Psmd7 (Proteasome 26S subunit, non-ATPase 7) in Rattus norvegicus

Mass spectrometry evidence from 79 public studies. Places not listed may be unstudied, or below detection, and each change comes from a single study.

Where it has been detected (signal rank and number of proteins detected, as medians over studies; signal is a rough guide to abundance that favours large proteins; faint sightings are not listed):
  spermatocytes  no. 320 of 4300 (1 study)
  spermatids  no. 320 of 4200 (1 study)
  RCS cells  no. 290 of 3400 (1 study)
  INS-1 cells  no. 380 of 5000 (1 study)
  cultured neuronal cells  no. 460 of 6300 (1 study)
  Sertoli cells  no. 380 of 4400 (1 study)
  cardiac fibroblasts  no. 370 of 2800 (1 study)
  ovary  no. 370 of 2400 (1 study)
  heart primordium  no. 650 of 7200 (1 study)
  primitive heart tube  no. 690 of 7100 (1 study)
  NR8383 cells  no. 650 of 6000 (1 study)
  right atrium  no. 800 of 5700 (1 study)
  cardiomyocytes  no. 680 of 4000 (3 studies, 290 to 1600)
  submandibular gland  no. 790 of 4700 (1 study)
  right ventricle  no. 850 of 5300 (1 study)
  thymus  no. 730 of 3800 (1 study)
  left atrium  no. 890 of 5600 (1 study)
  cortical neurons  no. 690 of 3300 (2 studies, 680 to 710)
  astrocytes  no. 580 of 2200 (2 studies, 450 to 720)
  INS-1E cells  no. 1000 of 6300 (2 studies, 410 to 1600)
  left ventricle  no. 940 of 5400 (1 study)
  cochlea  no. 620 of 2000 (1 study)
  cardiomyocyte-neuron co-culture  no. 730 of 2500 (1 study)
  medial amygdala  no. 1000 of 4500 (1 study)
  kidney tubules  no. 1200 of 5900 (1 study)
  lung  no. 1500 of 7600 (2 studies, 1200 to 1700)
  prostate  no. 1100 of 3900 (1 study)
  PC12 cells  no. 1000 of 3700 (2 studies, 1000 to 1100)
  atrial cardiomyocytes  no. 1100 of 4400 (1 study)
  heart  no. 1100 of 4200 (9 studies, middle half 1100 to 1500)
  bone marrow mesenchymal stromal cells  no. 1500 of 7300 (1 study)
  primary hepatocytes  no. 810 of 2200 (1 study)
  cerebellum molecular layer  no. 1300 of 5100 (1 study)
  R28 cells  no. 1200 of 4200 (1 study)
  liver  no. 1100 of 3600 (8 studies, middle half 900 to 1200)
  cerebellar white matter  no. 1300 of 4900 (1 study)
  neocortex  no. 1000 of 3300 (1 study)
  frontal cortex  no. 1400 of 5800 (2 studies, 1300 to 1400)
  testis  no. 1200 of 4400 (2 studies, 1200 to 1300)
  C6 cells  no. 540 of 770 (1 study)
  heart left ventricle  no. 1100 of 3300 (4 studies, 1000 to 1800)
  spinal cord  no. 1700 of 6700 (2 studies, 1600 to 1800)
  hippocampus  no. 1400 of 4400 (9 studies, middle half 1200 to 1600)
  visual cortex  no. 950 of 1900 (1 study)
  skeletal muscle  no. 1300 of 3400 (1 study)
  brain  no. 1200 of 3000 (4 studies, 990 to 1800)
  glomerulus  no. 1800 of 6200 (1 study)
  trigeminal ganglion  no. 1600 of 4800 (1 study)
  kidney  no. 1800 of 5100 (3 studies, 1600 to 1800)
  neurointermediate lobe of pituitary  no. 2500 of 7400 (2 studies)
  oligodendrocyte precursor cells  no. 1700 of 3400 (1 study)
  nucleus accumbens  no. 2400 of 5900 (2 studies, 2200 to 2600)
  cerebral cortex  no. 2100 of 3900 (1 study)
  medial prefrontal cortex  no. 2400 of 4500 (1 study)

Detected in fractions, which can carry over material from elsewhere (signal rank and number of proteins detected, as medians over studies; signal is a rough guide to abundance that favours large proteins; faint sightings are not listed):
  INS-1E cells, cytoplasm  no. 220 of 6800 (1 study)
  brain, synaptic vesicles  no. 170 of 3200 (1 study)
  cultured neuronal cells, culture medium  no. 390 of 2900 (1 study)
  liver, microsomes  no. 860 of 5400 (1 study)
  INS-1E cells, membranes  no. 1200 of 9300 (1 study)
  frontal cortex, synaptosomes  no. 1700 of 6700 (1 study)
  INS-1E cells, nucleus  no. 2200 of 9300 (1 study)

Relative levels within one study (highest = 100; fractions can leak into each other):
  fractions of INS-1E cells: cytoplasm 100, whole 45, membranes 11, nucleus 7

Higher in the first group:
  3 days of differentiation vs undifferentiated myoblasts — membrane-enriched fraction of rat L6 myoblast cell line differentiated into myotubes — 1.5-fold (n=3)
  7-day myotubes vs undifferentiated myoblasts — membrane-enriched fraction of rat L6 myoblast cell line differentiated into myotubes — 1.9-fold (n=3)

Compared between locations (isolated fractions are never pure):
  cytoplasm vs total lysate — Rattus norvegicus INS-1E cells — 1.8-fold higher (n=3)
  membrane fraction vs total lysate — Rattus norvegicus INS-1E cells — 4.5-fold lower (n=3)
  nucleus vs total lysate — Rattus norvegicus INS-1E cells — 7-fold lower (n=3)
  testis vs kidney — Rattus norvegicus — 1.6-fold higher (n=4)